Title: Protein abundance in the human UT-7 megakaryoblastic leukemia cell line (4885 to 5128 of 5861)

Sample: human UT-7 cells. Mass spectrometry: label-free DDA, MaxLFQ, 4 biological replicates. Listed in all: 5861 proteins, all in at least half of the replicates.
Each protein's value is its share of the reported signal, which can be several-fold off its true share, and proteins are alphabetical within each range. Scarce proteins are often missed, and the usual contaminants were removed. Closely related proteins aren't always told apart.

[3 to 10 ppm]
{"gene name": "A6NP81", "protein": ""}
{"gene name": "ACOT2", "protein": "Acyl-coenzyme A thioesterase 2, mitochondrial"}
{"gene name": "ACP2", "protein": "Lysosomal acid phosphatase"}
{"gene name": "ADAM17", "protein": "Disintegrin and metalloproteinase domain-containing protein 17"}
{"gene name": "AHDC1", "protein": "Transcription factor Gibbin"}
{"gene name": "AIDA", "protein": "Axin interactor, dorsalization-associated protein"}
{"gene name": "AKAP13", "protein": "A-kinase anchor protein 13"}
{"gene name": "ALG10/ALG10B", "protein": "Dol-P-Glc:Glc(2)Man(9)GlcNAc(2)-PP-Dol alpha-1,2-glucosyltransferase"}
{"gene name": "ANAPC16", "protein": "Anaphase-promoting complex subunit 16"}
{"gene name": "APOOL", "protein": "MICOS complex subunit MIC27"}
{"gene name": "ARB2A", "protein": "Cotranscriptional regulator ARB2A"}
{"gene name": "ARIH2", "protein": "E3 ubiquitin-protein ligase ARIH2"}
{"gene name": "ARL14EP", "protein": "ARL14 effector protein"}
{"gene name": "ARMH3", "protein": "Armadillo-like helical domain-containing protein 3"}
{"gene name": "ARSB", "protein": "Arylsulfatase B"}
{"gene name": "ATAD3B", "protein": "ATPase family AAA domain-containing protein 3B"}
{"gene name": "ATF7", "protein": "Cyclic AMP-dependent transcription factor ATF-7"}
{"gene name": "ATG4C", "protein": "Cysteine protease ATG4C"}
{"gene name": "ATPAF1", "protein": "ATP synthase mitochondrial F1 complex assembly factor 1"}
{"gene name": "ATXN3", "protein": "Ataxin-3"}
{"gene name": "B3GNT2", "protein": "N-acetyllactosaminide beta-1,3-N-acetylglucosaminyltransferase 2"}
{"gene name": "BACH1", "protein": "Transcription regulator protein BACH1"}
{"gene name": "BCAS3", "protein": "BCAS3 microtubule associated cell migration factor"}
{"gene name": "BLOC1S4", "protein": "Biogenesis of lysosome-related organelles complex 1 subunit 4"}
{"gene name": "BLTP3B", "protein": "Bridge-like lipid transfer protein family member 3B"}
{"gene name": "BRD1", "protein": "Bromodomain-containing protein 1"}
{"gene name": "BRF1", "protein": "Transcription factor IIIB 90 kDa subunit"}
{"gene name": "C3orf38", "protein": "Uncharacterized protein C3orf38"}
{"gene name": "CACTIN", "protein": "Splicing factor Cactin"}
{"gene name": "CANT1", "protein": "Soluble calcium-activated nucleotidase 1"}
{"gene name": "CARNMT1", "protein": "Carnosine N-methyltransferase"}
{"gene name": "CCDC61", "protein": "Centrosomal protein CCDC61"}
{"gene name": "CCDC90B", "protein": "Coiled-coil domain-containing protein 90B, mitochondrial"}
{"gene name": "CD99L2", "protein": "CD99 antigen-like protein 2"}
{"gene name": "CDC7", "protein": "Cell division cycle 7-related protein kinase"}
{"gene name": "CDCA3", "protein": "Cell division cycle-associated protein 3"}
{"gene name": "CDKN2AIPNL", "protein": "CDKN2AIP N-terminal-like protein"}
{"gene name": "CEP72", "protein": "Centrosomal protein of 72 kDa"}
{"gene name": "CFH", "protein": "Complement factor H"}
{"gene name": "CHAC2", "protein": "Glutathione-specific gamma-glutamylcyclotransferase 2"}
{"gene name": "CHCHD1", "protein": "Small ribosomal subunit protein mS37"}
{"gene name": "CHKA", "protein": "Choline kinase alpha"}
{"gene name": "CHUK", "protein": "Inhibitor of nuclear factor kappa-B kinase subunit alpha"}
{"gene name": "CLK2", "protein": "Dual specificity protein kinase CLK2"}
{"gene name": "CORO2A", "protein": "Coronin-2A"}
{"gene name": "COX8A", "protein": "Cytochrome c oxidase subunit 8A, mitochondrial"}
{"gene name": "CPA3", "protein": "Mast cell carboxypeptidase A"}
{"gene name": "CPTP", "protein": "Ceramide-1-phosphate transfer protein"}
{"gene name": "CST3", "protein": "Cystatin-C"}
{"gene name": "DAPK1", "protein": "Death-associated protein kinase 1"}
{"gene name": "DCAF11", "protein": "DDB1- and CUL4-associated factor 11"}
{"gene name": "DCAF16", "protein": "DDB1- and CUL4-associated factor 16"}
{"gene name": "DDB2", "protein": "DNA damage-binding protein 2"}
{"gene name": "DECR2", "protein": "Peroxisomal 2,4-dienoyl-CoA reductase [(3E)-enoyl-CoA-producing]"}
{"gene name": "DENND4A", "protein": "C-myc promoter-binding protein"}
{"gene name": "DGLUCY", "protein": "D-glutamate cyclase, mitochondrial"}
{"gene name": "DHRS7B", "protein": "Dehydrogenase/reductase SDR family member 7B"}
{"gene name": "DHX40", "protein": "Probable ATP-dependent RNA helicase DHX40"}
{"gene name": "DHX57", "protein": "Putative ATP-dependent RNA helicase DHX57"}
{"gene name": "DUS1L", "protein": "tRNA-dihydrouridine(16/17) synthase [NAD(P)(+)]-like"}
{"gene name": "DYM", "protein": "Dymeclin"}
{"gene name": "EARS2", "protein": "Nondiscriminating glutamyl-tRNA synthetase EARS2, mitochondrial"}
{"gene name": "EIF4EBP2", "protein": "Eukaryotic translation initiation factor 4E-binding protein 2"}
{"gene name": "ELP6", "protein": "Elongator complex protein 6"}
{"gene name": "FAM120B", "protein": "Constitutive coactivator of peroxisome proliferator-activated receptor gamma"}
{"gene name": "FAM3A", "protein": "Protein FAM3A"}
{"gene name": "FBXL18", "protein": "F-box/LRR-repeat protein 18"}
{"gene name": "FBXL6", "protein": "F-box/LRR-repeat protein 6"}
{"gene name": "FCF1", "protein": "rRNA-processing protein FCF1 homolog"}
{"gene name": "FSAF1", "protein": "40S small subunit processome assembly factor 1"}
{"gene name": "GALT", "protein": "Galactose-1-phosphate uridylyltransferase"}
{"gene name": "GFER", "protein": "FAD-linked sulfhydryl oxidase ALR"}
{"gene name": "GLTP", "protein": "Glycolipid transfer protein"}
{"gene name": "GNA11", "protein": "Guanine nucleotide-binding protein subunit alpha-11"}
{"gene name": "GNB1L", "protein": "Guanine nucleotide-binding protein subunit beta-like protein 1"}
{"gene name": "GON4L", "protein": "GON-4-like protein"}
{"gene name": "GSTM4", "protein": "Glutathione S-transferase Mu 4"}
{"gene name": "HDAC4", "protein": "Histone deacetylase 4"}
{"gene name": "HLCS", "protein": "Biotin--protein ligase"}
{"gene name": "HMBOX1", "protein": "Homeobox-containing protein 1"}
{"gene name": "HMGCR", "protein": "3-hydroxy-3-methylglutaryl-coenzyme A reductase"}
{"gene name": "HSCB", "protein": "Iron-sulfur cluster co-chaperone protein HscB"}
{"gene name": "HSD17B8", "protein": "(3R)-3-hydroxyacyl-CoA dehydrogenase"}
{"gene name": "HTATIP2", "protein": "Protein HTATIP2"}
{"gene name": "ICMT", "protein": "Protein-S-isoprenylcysteine O-methyltransferase"}
{"gene name": "IL2RG", "protein": "Cytokine receptor common subunit gamma"}
{"gene name": "ING5", "protein": "Inhibitor of growth protein 5"}
{"gene name": "INTS6L", "protein": "Integrator complex subunit 6-like"}
{"gene name": "IQSEC1", "protein": "IQ motif and SEC7 domain-containing protein 1"}
{"gene name": "IRF5", "protein": "Interferon regulatory factor 5"}
{"gene name": "ISCA2", "protein": "Iron-sulfur cluster assembly 2 homolog, mitochondrial"}
{"gene name": "KANSL3", "protein": "KAT8 regulatory NSL complex subunit 3"}
{"gene name": "KCNN4", "protein": "Intermediate conductance calcium-activated potassium channel protein 4"}
{"gene name": "KDM6A/UTY", "protein": "Lysine-specific demethylase 6A"}
{"gene name": "KIF18B", "protein": "Kinesin-like protein KIF18B"}
{"gene name": "LAMTOR2", "protein": "Ragulator complex protein LAMTOR2"}
{"gene name": "LAT", "protein": "Linker for activation of T-cells family member 1"}
{"gene name": "LDAH", "protein": "Lipid droplet-associated hydrolase"}
{"gene name": "LENG1", "protein": "Leukocyte receptor cluster member 1"}
{"gene name": "LENG8", "protein": "Leukocyte receptor cluster member 8"}
{"gene name": "LIPA", "protein": "Lysosomal acid lipase/cholesteryl ester hydrolase"}
{"gene name": "LLGL1", "protein": "Lethal(2) giant larvae protein homolog 1"}
{"gene name": "LRIF1", "protein": "Ligand-dependent nuclear receptor-interacting factor 1"}
{"gene name": "LRRC8C", "protein": "Volume-regulated anion channel subunit LRRC8C"}
{"gene name": "LY75", "protein": "Lymphocyte antigen 75"}
{"gene name": "MAFG", "protein": "Transcription factor MafG"}
{"gene name": "MAN1B1", "protein": "Endoplasmic reticulum mannosyl-oligosaccharide 1,2-alpha-mannosidase"}
{"gene name": "MAP4K5", "protein": "Mitogen-activated protein kinase kinase kinase kinase 5"}
{"gene name": "MAU2", "protein": "MAU2 chromatid cohesion factor homolog"}
{"gene name": "MBOAT2", "protein": "Membrane-bound glycerophospholipid O-acyltransferase 2"}
{"gene name": "MCTP2", "protein": "Multiple C2 and transmembrane domain-containing protein 2"}
{"gene name": "MEA1", "protein": "Male-enhanced antigen 1"}
{"gene name": "MED20", "protein": "Mediator of RNA polymerase II transcription subunit 20"}
{"gene name": "MED9", "protein": "Mediator of RNA polymerase II transcription subunit 9"}
{"gene name": "MEF2C", "protein": "Myocyte-specific enhancer factor 2C"}
{"gene name": "METTL5", "protein": "rRNA N(6)-adenosine-methyltransferase METTL5"}
{"gene name": "MFN1", "protein": "Mitofusin-1"}
{"gene name": "MGMT", "protein": "Methylated-DNA--protein-cysteine methyltransferase"}
{"gene name": "MIB1", "protein": "E3 ubiquitin-protein ligase MIB1"}
{"gene name": "MICU2", "protein": "Calcium uptake protein 2, mitochondrial"}
{"gene name": "MID1IP1", "protein": "Mid1-interacting protein 1"}
{"gene name": "MIEF1", "protein": "Mitochondrial dynamics protein MIEF1"}
{"gene name": "MIS12", "protein": "Protein MIS12 homolog"}
{"gene name": "MOB2", "protein": "MOB kinase activator 2"}
{"gene name": "MOCS3", "protein": "Adenylyltransferase and sulfurtransferase MOCS3"}
{"gene name": "MRTFA", "protein": "Myocardin-related transcription factor A"}
{"gene name": "MTG1", "protein": "Mitochondrial ribosome-associated GTPase 1"}
{"gene name": "MTIF3", "protein": "Translation initiation factor IF-3, mitochondrial"}
{"gene name": "MTMR3", "protein": "Phosphatidylinositol-3,5-bisphosphate 3-phosphatase MTMR3"}
{"gene name": "MZT2A", "protein": "Mitotic-spindle organizing protein 2A"}
{"gene name": "NAA30", "protein": "N-alpha-acetyltransferase 30"}
{"gene name": "NANP", "protein": "N-acylneuraminate-9-phosphatase"}
{"gene name": "NAT1", "protein": "Arylamine N-acetyltransferase 1"}
{"gene name": "NAXD", "protein": "ATP-dependent (S)-NAD(P)H-hydrate dehydratase"}
{"gene name": "NCAPH2", "protein": "Condensin-2 complex subunit H2"}
{"gene name": "NCBP2AS2", "protein": "Protein NCBP2AS2"}
{"gene name": "NECAP1", "protein": "Adaptin ear-binding coat-associated protein 1"}
{"gene name": "NFATC3", "protein": "Nuclear factor of activated T-cells, cytoplasmic 3"}
{"gene name": "NFE2", "protein": "Transcription factor NF-E2 45 kDa subunit"}
{"gene name": "NHSL3", "protein": "NHS-like protein 3"}
{"gene name": "NPAT", "protein": "Protein NPAT"}
{"gene name": "NSL1", "protein": "Kinetochore-associated protein NSL1 homolog"}
{"gene name": "NSMCE4A", "protein": "Non-structural maintenance of chromosomes element 4 homolog A"}
{"gene name": "NUDT16", "protein": "U8 snoRNA-decapping enzyme"}
{"gene name": "NUFIP1", "protein": "FMR1-interacting protein NUFIP1"}
{"gene name": "ODF2", "protein": "Outer dense fiber protein 2"}
{"gene name": "ORAI1", "protein": "Calcium release-activated calcium channel protein 1"}
{"gene name": "OSBPL5", "protein": "Oxysterol-binding protein-related protein 5"}
{"gene name": "OTUD4", "protein": "OTU domain-containing protein 4"}
{"gene name": "OXR1", "protein": "Oxidation resistance protein 1"}
{"gene name": "PARP2", "protein": "Poly [ADP-ribose] polymerase 2"}
{"gene name": "PCBD2", "protein": "Pterin-4-alpha-carbinolamine dehydratase 2"}
{"gene name": "PDK3", "protein": "[Pyruvate dehydrogenase (acetyl-transferring)] kinase isozyme 3, mitochondrial"}
{"gene name": "PFKFB4", "protein": "6-phosphofructo-2-kinase/fructose-2,6-bisphosphatase 4"}
{"gene name": "PHACTR2", "protein": "Phosphatase and actin regulator 2"}
{"gene name": "PLAUR", "protein": "Urokinase plasminogen activator surface receptor"}
{"gene name": "PLXNB2", "protein": "Plexin-B2"}
{"gene name": "POF1B", "protein": "Protein POF1B"}
{"gene name": "POLE2", "protein": "DNA polymerase epsilon subunit 2"}
{"gene name": "POLR2K", "protein": "DNA-directed RNA polymerases I, II, and III subunit RPABC4"}
{"gene name": "POMK", "protein": "Protein O-mannose kinase"}
{"gene name": "PRNP", "protein": "Major prion protein"}
{"gene name": "PRPF18", "protein": "Pre-mRNA-splicing factor 18"}
{"gene name": "PRR12", "protein": "Proline-rich protein 12"}
{"gene name": "PTBP2", "protein": "Polypyrimidine tract-binding protein 2"}
{"gene name": "PURB", "protein": "Transcriptional regulator protein Pur-beta"}
{"gene name": "PUS10", "protein": "tRNA pseudouridine synthase Pus10"}
{"gene name": "PYCR3", "protein": "Pyrroline-5-carboxylate reductase 3"}
{"gene name": "RAB43", "protein": "Ras-related protein Rab-43"}
{"gene name": "RAB4B", "protein": "Ras-related protein Rab-4B"}
{"gene name": "RAD1", "protein": "Cell cycle checkpoint protein RAD1"}
{"gene name": "RBX1", "protein": "E3 ubiquitin-protein ligase RBX1"}
{"gene name": "REL", "protein": "Proto-oncogene c-Rel"}
{"gene name": "RELCH", "protein": "RAB11-binding protein RELCH"}
{"gene name": "RETREG3", "protein": "Reticulophagy regulator 3"}
{"gene name": "RFX5", "protein": "DNA-binding protein RFX5"}
{"gene name": "RGS14", "protein": "Regulator of G-protein signaling 14"}
{"gene name": "RIOK3", "protein": "Serine/threonine-protein kinase RIO3"}
{"gene name": "RNF138", "protein": "E3 ubiquitin-protein ligase RNF138"}
{"gene name": "RPS6KA5", "protein": "Ribosomal protein S6 kinase alpha-5"}
{"gene name": "RPUSD3", "protein": "Mitochondrial mRNA pseudouridine synthase RPUSD3"}
{"gene name": "RTEL1", "protein": "Regulator of telomere elongation helicase 1"}
{"gene name": "RWDD4", "protein": "RWD domain-containing protein 4"}
{"gene name": "SCNM1", "protein": "Sodium channel modifier 1"}
{"gene name": "SCRN2", "protein": "Secernin-2"}
{"gene name": "SDHD", "protein": "Succinate dehydrogenase [ubiquinone] cytochrome b small subunit, mitochondrial"}
{"gene name": "SERINC3", "protein": "Serine incorporator 3"}
{"gene name": "SIAE", "protein": "Sialate O-acetylesterase"}
{"gene name": "SIL1", "protein": "Nucleotide exchange factor SIL1"}
{"gene name": "SIRT1", "protein": "NAD-dependent protein deacetylase sirtuin-1"}
{"gene name": "SLC12A7", "protein": "Solute carrier family 12 member 7"}
{"gene name": "SLC16A10", "protein": "Monocarboxylate transporter 10"}
{"gene name": "SLC18A2", "protein": "Synaptic vesicular amine transporter"}
{"gene name": "SLC35F2", "protein": "Solute carrier family 35 member F2"}
{"gene name": "SLC38A2", "protein": "Sodium-coupled neutral amino acid symporter 2"}
{"gene name": "SLC40A1", "protein": "Ferroportin"}
{"gene name": "SLFN13", "protein": "Schlafen family member 13"}
{"gene name": "SNX17", "protein": "Sorting nexin-17"}
{"gene name": "SPPL2A", "protein": "Signal peptide peptidase-like 2A"}
{"gene name": "STAMBPL1", "protein": "AMSH-like protease"}
{"gene name": "STARD7", "protein": "StAR-related lipid transfer protein 7, mitochondrial"}
{"gene name": "STK3", "protein": "Serine/threonine-protein kinase 3"}
{"gene name": "STX10", "protein": "Syntaxin-10"}
{"gene name": "SYNE2", "protein": "Nesprin-2"}
{"gene name": "TAB2", "protein": "TGF-beta-activated kinase 1 and MAP3K7-binding protein 2"}
{"gene name": "TAF12", "protein": "Transcription initiation factor TFIID subunit 12"}
{"gene name": "TAOK1", "protein": "Serine/threonine-protein kinase TAO1"}
{"gene name": "TBC1D22B", "protein": "TBC1 domain family member 22B"}
{"gene name": "TBC1D2B", "protein": "TBC1 domain family member 2B"}
{"gene name": "TCIRG1", "protein": "V-type proton ATPase 116 kDa subunit a 3"}
{"gene name": "TFB1M", "protein": "Dimethyladenosine transferase 1, mitochondrial"}
{"gene name": "THEM4", "protein": "Acyl-coenzyme A thioesterase THEM4"}
{"gene name": "TIMM10B", "protein": "Mitochondrial import inner membrane translocase subunit Tim10 B"}
{"gene name": "TLE5", "protein": "TLE family member 5"}
{"gene name": "TLK1", "protein": "Serine/threonine-protein kinase tousled-like 1"}
{"gene name": "TMC6", "protein": "Transmembrane channel-like protein 6"}
{"gene name": "TMEM160", "protein": "Transmembrane protein 160"}
{"gene name": "TMEM164", "protein": "Transmembrane protein 164"}
{"gene name": "TNRC6B", "protein": "Trinucleotide repeat-containing gene 6B protein"}
{"gene name": "TP53BP2", "protein": "Apoptosis-stimulating of p53 protein 2"}
{"gene name": "TRAPPC1", "protein": "Trafficking protein particle complex subunit 1"}
{"gene name": "TSEN54", "protein": "tRNA-splicing endonuclease subunit Sen54"}
{"gene name": "TTC33", "protein": "Tetratricopeptide repeat protein 33"}
{"gene name": "UBP1", "protein": "Upstream-binding protein 1"}
{"gene name": "ULK3", "protein": "Serine/threonine-protein kinase ULK3"}
{"gene name": "UNC119B", "protein": "Protein unc-119 homolog B"}
{"gene name": "UQCC4", "protein": "Ubiquinol-cytochrome c reductase complex assembly factor 4"}
{"gene name": "UQCC6", "protein": "Ubiquinol-cytochrome c reductase complex assembly factor 6"}
{"gene name": "VAV2", "protein": "Guanine nucleotide exchange factor VAV2"}
{"gene name": "VPS13D", "protein": "Intermembrane lipid transfer protein VPS13D"}
{"gene name": "VPS26C", "protein": "Vacuolar protein sorting-associated protein 26C"}
{"gene name": "VSIR", "protein": "V-type immunoglobulin domain-containing suppressor of T-cell activation"}
{"gene name": "WASHC3", "protein": "WASH complex subunit 3"}
{"gene name": "WT1", "protein": "Wilms tumor protein"}
{"gene name": "XPC", "protein": "DNA repair protein complementing XP-C cells"}
{"gene name": "ZFAND5", "protein": "AN1-type zinc finger protein 5"}
{"gene name": "ZFYVE16", "protein": "Zinc finger FYVE domain-containing protein 16"}
{"gene name": "ZNF121", "protein": "Zinc finger protein 121"}
{"gene name": "ZNF217", "protein": "Zinc finger protein 217"}
{"gene name": "ZNF24", "protein": "Zinc finger protein 24"}
{"gene name": "ZNF512B", "protein": "Zinc finger protein 512B"}
{"gene name": "ZNF823", "protein": "Zinc finger protein 823"}
{"gene name": "ZNFX1", "protein": "NFX1-type zinc finger-containing protein 1"}
{"gene name": "ZNHIT2", "protein": "Zinc finger HIT domain-containing protein 2"}